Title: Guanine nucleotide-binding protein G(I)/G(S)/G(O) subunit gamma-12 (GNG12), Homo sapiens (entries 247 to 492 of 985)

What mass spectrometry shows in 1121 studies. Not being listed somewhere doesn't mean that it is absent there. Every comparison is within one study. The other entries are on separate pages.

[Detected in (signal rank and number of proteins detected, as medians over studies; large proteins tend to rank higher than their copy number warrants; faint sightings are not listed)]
LN-18 cells — #840 of 2300 (1 study)
HCT-15 cells — #1400 of 5900 (2 studies, 690 to 2000)
NCI-H1650 cells — #1000 of 3300 (1 study)
pancreatic neuroendocrine neoplasm — #1500 of 7000 (1 study)
A1847 cells — #1200 of 4400 (1 study)
right atrium — #1300 of 5200 (2 studies, 1000 to 1600)
HaCaT cells — #1100 of 3900 (7 studies, 540 to 4100)
LN-229 cells — #580 of 1100 (1 study)
EBC-1 cells — #1300 of 5000 (2 studies, 890 to 1600)
LM3 cells — #1300 of 5300 (1 study)
ECRF24 cells — #1000 of 3300 (1 study)
mitral valve — #990 of 3000 (1 study)
786-O cells — #790 of 1900 (2 studies, 710 to 870)
CA1 region of hippocampus — #1300 of 5300 (1 study)
thyroid — #800 of 1900 (3 studies, 520 to 1200)
iPSC-derived cardiomyocytes — #1400 of 6000 (7 studies, 430 to 4300)
liver — #1300 of 4800 (14 studies, middle half 760 to 1500)
hTERT-BJ-5ta fibroblasts — #900 of 2300 (1 study)
SF188 cells — #980 of 2800 (1 study)
Hs 578T cells — #1400 of 5600 (2 studies, 790 to 2000)
Huh7 xenograft tumor (Homo sapiens with Mus musculus) — #1300 of 4400 (1 study)
KYSE-270 cells — #1700 of 8300 (1 study)
JHOC-5 cells — #1600 of 6900 (2 studies, 510 to 2600)
PC-3 cells — #1600 of 6900 (7 studies, 620 to 3100)
dental pulp stem cells — #1300 of 4400 (1 study)
primary hepatocytes — #1400 of 5400 (2 studies, 1300 to 1500)
skeletal muscle myotubes — #1100 of 3400 (2 studies, 190 to 2000)
colorectal tumor — #1200 of 4000 (5 studies, 890 to 3800)
Caki-1 cells — #1000 of 2800 (2 studies, 830 to 1200)
pericytes (Homo sapiens with Severe acute respiratory syndrome coronavirus 2) — #1600 of 6500 (1 study)
BT-20 cells — #1500 of 6000 (2 studies, 700 to 2300)
organotypic epidermis — #1600 of 6700 (1 study)
intracellular in epithelial cells (Pseudomonas aeruginosa with Homo sapiens) — #1300 of 4200 (1 study)
RPTEC/TERT1 cells — #1100 of 3300 (2 studies, 1000 to 1200)
DKFZ-BT40 cells — #1500 of 5600 (1 study)
H4 neuroglioma cells — #1100 of 3500 (1 study)
SK-N-SH cells (Homo sapiens with West Nile virus) — #1100 of 3200 (1 study)
thoracic aorta — #1600 of 6800 (1 study)
lung tumor — #1300 of 4700 (5 studies, 520 to 2400)
fibroblastic foci — #1000 of 2700 (1 study)
dental pulp — #580 of 870 (1 study)
adrenal gland — #1600 of 6300 (3 studies, 720 to 2700)
HFF-1 cells (Homo sapiens with Human betaherpesvirus 5) — #1400 of 5100 (1 study)
colon mucosa — #1200 of 3700 (4 studies, 760 to 1500)
A549 cells (Homo sapiens with Severe acute respiratory syndrome coronavirus 2) — #1300 of 4500 (3 studies, 750 to 2300)
MRC-5 cells (Homo sapiens with Simian adenovirus Y25 with Severe acute respiratory syndrome coronavirus 2) — #1500 of 5900 (1 study)
SK-N-BE(2)-C cells — #1400 of 4700 (1 study)
NCI-H2030 cells — #1500 of 5600 (2 studies, 600 to 2400)
cultured breast cell line — #1700 of 6900 (1 study)
SW480 cells — #1600 of 6700 (6 studies, 630 to 3700)
A549 cells (Homo sapiens with Human adenovirus C serotype 5) — #1500 of 5600 (1 study)
gingiva — #760 of 1400 (1 study)
WM-266-4 cells — #1000 of 2500 (1 study)
patient-derived glioblastoma cells — #1300 of 4100 (1 study)
kidney tubular epithelial cells — #1900 of 9200 (1 study)
left ventricle myocardium — #1100 of 2800 (1 study)
DAOY cells — #1600 of 5900 (2 studies, 880 to 2200)
kidney organoids — #1200 of 3500 (1 study)
hepatocyte spheroids — #1200 of 3400 (2 studies, 790 to 1600)
pelvis — #1500 of 5400 (1 study)
SK-N-SH cells — #1200 of 3300 (1 study)
NCI-H292 cells — #930 of 2000 (1 study)
mammary xenograft tumor (Homo sapiens with Mus musculus) — #1900 of 8100 (1 study)
perirhinal cortex — #1400 of 4900 (1 study)
bladder cancer cell lines — #1400 of 4900 (1 study)
A549 cells (Homo sapiens with Influenza A virus) — #1700 of 7100 (4 studies, 820 to 2200)
pancreatic ductal adenocarcinoma cells — #790 of 1400 (1 study)
MKN45 cells — #1000 of 2400 (1 study)
GAMG cells — #1700 of 7000 (2 studies, 1000 to 2500)
epithelium overlying fibroblastic foci — #1100 of 2500 (1 study)
bone marrow stromal cells — #1100 of 2800 (2 studies, 320 to 1900)
HEK293 cells — #1700 of 6200 (40 studies, middle half 1200 to 2600)
pancreatic tumor — #1500 of 5100 (4 studies, 760 to 1700)
A-498 cells — #1500 of 5300 (2 studies, 1000 to 2000)
U-87 MG cells — #1500 of 5200 (4 studies, 320 to 2000)
T24 cells — #1600 of 5700 (3 studies, 450 to 2700)
keratinocytes — #1400 of 4100 (6 studies, 270 to 1700)
OVCAR-8 cells — #1700 of 6300 (2 studies, 770 to 2600)
small airway — #1100 of 2600 (1 study)
esophagus — #1400 of 4600 (4 studies, 820 to 2000)
fibroblasts — #1600 of 5700 (6 studies, 550 to 4400)
middle temporal gyrus — #1200 of 3200 (1 study)
stem cell-derived cardiomyocyte aggregates — #1400 of 4000 (1 study)
OKF6/TERT1 cells — #1400 of 4100 (1 study)
SK-N-SH cells (Homo sapiens with Japanese encephalitis virus) — #1200 of 3200 (1 study)
nasal mucosa — #1100 of 2400 (2 studies, 580 to 1600)
MDA-MB-468 cells — #1600 of 5400 (4 studies, 1100 to 2200)
LS1034 cells — #1900 of 7900 (1 study)
MFM223 and MDA-MB-231 cells — #1800 of 6900 (1 study)
NIH:OVCAR-3 cells — #1500 of 4900 (1 study)
double-positive cells — #1700 of 5800 (1 study)
enteroids — #1700 of 6300 (1 study)
MDA-MB-436 cells — #880 of 1600 (1 study)
liver metastasis — #1800 of 7000 (1 study)
frontal cortex — #1400 of 3900 (4 studies, 750 to 2100)
pancreatic tumor stroma — #960 of 1900 (1 study)
breast cell lines — #1100 of 2300 (1 study)
N/TERT keratinocytes — #1500 of 4700 (1 study)
HT-29 cells — #1900 of 7500 (5 studies, 910 to 3300)
iris — #1200 of 2800 (1 study)
cancer-associated fibroblasts — #1800 of 6700 (2 studies, 1700 to 1900)
H292 cells — #910 of 1700 (1 study)
heart left ventricle — #1500 of 4300 (4 studies, 980 to 2700)
glomerulus — #960 of 1900 (3 studies, 860 to 2300)
melanoma — #1900 of 7300 (3 studies, 580 to 2200)
neural stem cells — #2000 of 8400 (2 studies, 2000 to 2100)
Flp-In 293 cells — #2000 of 7700 (1 study)
iPSC-derived macrophages — #1600 of 5300 (3 studies, 65 to 2800)
luminal progenitor cells — #1700 of 5800 (1 study)
intestinal epithelial cell monolayers — #1700 of 5500 (1 study)
pericytes (Homo sapiens with Human immunodeficiency virus 1 with Severe acute respiratory syndrome coronavirus 2) — #1800 of 6500 (1 study)
prostate tumor orthograft (Homo sapiens with Mus musculus) — #1200 of 3000 (1 study)
meningioma — #1100 of 2100 (1 study)
OECM-1 cells — #1900 of 6700 (1 study)
H4 cells — #1600 of 5100 (1 study)
paraganglioma — #1300 of 3500 (1 study)
brain — #1500 of 4500 (4 studies, 990 to 1900)
pancreatic islets — #1600 of 4700 (3 studies, 650 to 2600)
alveolar type 2 epithelial cells — #1200 of 2600 (1 study)
pancreas — #1600 of 4500 (5 studies, 240 to 2800)
heart — #1200 of 2800 (3 studies, 920 to 1200)
H1299 cells — #2000 of 7300 (3 studies, 1100 to 2300)
astrocytes (Homo sapiens with Severe acute respiratory syndrome coronavirus 2) — #1700 of 5600 (1 study)
IMR-32 cells — #1300 of 3200 (1 study)
prostate — #1200 of 2500 (3 studies, 300 to 1800)
BPH1 cells — #920 of 1600 (1 study)
urine — #1000 of 2000 (5 studies, 400 to 1100)
trophectoderm-like cells — #2200 of 8600 (1 study)
lymph node — #1000 of 2000 (1 study)
premotor cortex — #1400 of 3700 (1 study)
HFE cells — #960 of 1700 (1 study)
aortic smooth muscle cells — #1700 of 5300 (1 study)
HCA2 fibroblasts — #1000 of 2000 (1 study)
olfactory neuroepithelial cells — #1300 of 2900 (1 study)
PNT1A cells — #1700 of 5300 (1 study)
hippocampus — #1500 of 4100 (4 studies, 640 to 2900)
SGBS preadipocytes — #1200 of 2600 (1 study)
HepaRG cells — #1100 of 2200 (3 studies, 780 to 1300)
HFFF-TERT fibroblasts (Homo sapiens with Vaccinia virus) — #2000 of 6900 (2 studies, 1500 to 2500)
HK-2 cells (Homo sapiens with Severe acute respiratory syndrome coronavirus 2) — #1600 of 4300 (1 study)
SU.86.86 cells — #2100 of 7900 (1 study)
metastatic tumor — #1100 of 2100 (1 study)
cerebral organoids — #1800 of 5700 (8 studies, middle half 1400 to 2300)
substantia nigra — #1700 of 5200 (1 study)
bronchoalveolar lavage fluid — #1400 of 3200 (2 studies, 1000 to 1700)
HCT116 cells — #1800 of 5700 (29 studies, middle half 1600 to 2600)
honeycomb cyst airway — #1400 of 3500 (1 study)
neurons — #1900 of 5800 (1 study)
LS180 cells — #2500 of 11000 (1 study)
pancreatic cancer cells — #2000 of 7000 (2 studies, 1300 to 2800)
cancer cell lines — #2000 of 6900 (2 studies, 1500 to 2600)
HFFF-TERT fibroblasts — #2000 of 6900 (2 studies, 1500 to 2600)
skeletal muscle — #1400 of 3200 (5 studies, 1000 to 2400)
A549-hACE2 cells — #2000 of 6700 (1 study)
colorectal cancer organoids — #2000 of 6200 (3 studies, 950 to 3800)
HPAC cells — #1200 of 2400 (3 studies, 960 to 1400)
intrahepatic cholangiocarcinoma cell lines — #1300 of 2700 (1 study)
MEG-01 cells — #2100 of 7300 (2 studies, 1800 to 2500)
trophoblast stem cells — #1800 of 5200 (2 studies, 1300 to 2300)
HPAF-II cells — #1300 of 2700 (3 studies, 470 to 1500)
HPDE cells — #1300 of 2500 (1 study)
AsPC-1 cells — #1600 of 4000 (3 studies, 1200 to 1600)
iPSC-derived cardiomyocyte differentiation culture — #1700 of 4400 (1 study)
WPMY-1 cells — #1400 of 3100 (1 study)
HEK293T cells — #1900 of 5700 (25 studies, middle half 1300 to 3100)
U251 cells — #1700 of 4500 (2 studies, 1100 to 2400)
renal proximal tubular epithelial cells — #2200 of 7500 (1 study)
astrocytes (Homo sapiens with Human immunodeficiency virus 1 with Severe acute respiratory syndrome coronavirus 2) — #1900 of 5600 (1 study)
prefrontal cortex — #1800 of 5000 (2 studies, 660 to 3000)
temporal artery — #1700 of 4200 (1 study)
surgical drain fluid — #1100 of 1700 (1 study)
A2780 cells — #2200 of 7300 (3 studies, 2000 to 3700)
MO3.13 cells — #1100 of 1700 (1 study)
endometrium — #1600 of 4000 (1 study)
LUHMES cells — #1800 of 4700 (2 studies, 1100 to 2400)
BT-549 cells — #2200 of 7000 (3 studies, 410 to 5100)
SK-BR-3 cells — #1700 of 4500 (2 studies, 660 to 2800)
T-REx-293 cells — #2200 of 7100 (2 studies, 1200 to 3200)
HFFF2 cells — #2100 of 6700 (1 study)
frontal lobe — #1400 of 3000 (1 study)
anus — #1300 of 2600 (1 study)
Caki-2 cells — #1500 of 3300 (1 study)
ocular surface — #1100 of 1600 (1 study)
renal proximal tubular epithelial cells (Homo sapiens with BK polyomavirus) — #2300 of 7500 (1 study)
bile — #1200 of 2000 (2 studies, 940 to 1400)
hepatocytes — #1600 of 3500 (7 studies, 840 to 2600)
breast tumor — #1800 of 4400 (6 studies, 850 to 3200)
oral squamous cell carcinoma tissue — #1100 of 1700 (1 study)
Caco-2 cells — #1900 of 4900 (4 studies, 1400 to 3000)
293T cells — #1500 of 3200 (1 study)
iPSC-derived cardiac cells — #2200 of 6800 (1 study)
entorhinal cortex — #1900 of 4800 (1 study)
SK-MEL-2 cells — #2200 of 6600 (1 study)
A549-hACE2 cells (Homo sapiens with Severe acute respiratory syndrome coronavirus 2) — #2300 of 6700 (1 study)
3D bone model — #1600 of 3300 (1 study)
myospheres — #1400 of 2500 (1 study)
hepatocyte-like cells — #1600 of 3300 (1 study)
parietal cortex — #1700 of 3700 (1 study)
sensorimotor cortex — #1600 of 3200 (1 study)
tear fluid — #1400 of 2700 (2 studies, 1200 to 1600)
SCC61 cells — #1600 of 3300 (1 study)
pancreatic tumor epithelium — #1600 of 3200 (1 study)
cardiac fibroblasts — #1600 of 3200 (2 studies, 1400 to 1800)
osteoblasts — #2400 of 7100 (1 study)
iPSC-derived myoblasts — #2100 of 5700 (1 study)
muscle-tendon tissue — #1600 of 3000 (1 study)
H1944 cells — #1500 of 2700 (1 study)
DLD-1 cells — #2100 of 5200 (6 studies, 1200 to 2400)
pancreatic duct-like organoids — #2100 of 5200 (2 studies, 1400 to 2700)
cultured cancer cells — #2600 of 8300 (1 study)
MIA PaCa-2 cells — #2100 of 5200 (9 studies, middle half 1700 to 2200)
LNCaP-abl cells — #1200 of 1900 (1 study)
OV81.2 cells — #2400 of 7200 (1 study)
HFFF-TERT fibroblasts (Homo sapiens with human cytomegalovirus) — #2200 of 5800 (1 study)
UM-UC-3 cells — #2100 of 5200 (1 study)
Capan-2 cells — #1400 of 2400 (3 studies, 1100 to 1600)
ovarian carcinoma — #1900 of 4400 (1 study)
PANC-1 and stellate cell co-culture — #1400 of 2200 (1 study)
limbal epithelial stem cells — #1900 of 4100 (1 study)
lentoid bodies — #2700 of 8700 (1 study)
Tig120 fibroblasts — #1700 of 3500 (1 study)
pelvis bone marrow — #2200 of 5500 (1 study)
embryonic stem cells — #2500 of 7200 (3 studies, 1100 to 5100)
metastatic pancreatic ductal adenocarcinoma tumor — #2400 of 7000 (1 study)
ERα-CALUX cells — #2000 of 4700 (1 study)
HEK293A cells — #1900 of 4400 (1 study)
liver spheroids — #2200 of 5900 (1 study)
neural progenitor cells — #2400 of 6500 (2 studies, 890 to 3800)
adrenal medulla — #1500 of 2400 (1 study)
hippocampal graft (Homo sapiens with Mus musculus) — #2600 of 7600 (1 study)
CFPAC-1 cells — #1400 of 2100 (1 study)
iPSC-derived dopaminergic neurons — #2800 of 8800 (1 study)
iPSC-derived astrocytes (Homo sapiens with JC polyomavirus) — #2600 of 7600 (1 study)
internal thoracic artery endothelial cells — #1600 of 3000 (1 study)
neuroblastoma cells — #1900 of 3800 (1 study)
HCCLM3 cells — #2300 of 5800 (1 study)
IGROV1 cells — #2200 of 5200 (1 study)
A549 cells (Homo sapiens with Simian adenovirus Y25 with Severe acute respiratory syndrome coronavirus 2) — #2400 of 6400 (1 study)
cerebellum — #1900 of 3700 (4 studies, 1000 to 2700)
SK-N-BE(2) cells — #2500 of 6600 (2 studies, 1300 to 3600)
1BR3-hTERT cells — #2600 of 7400 (1 study)
adipocytes — #1900 of 3700 (2 studies, 1500 to 2200)
NLF cells — #1800 of 3600 (1 study)
NUGC-4 cells — #1500 of 2300 (1 study)
22Rv1 cells — #2200 of 5000 (6 studies, 730 to 3400)
bone marrow mesenchymal stem cells — #2000 of 4000 (3 studies, 800 to 3300)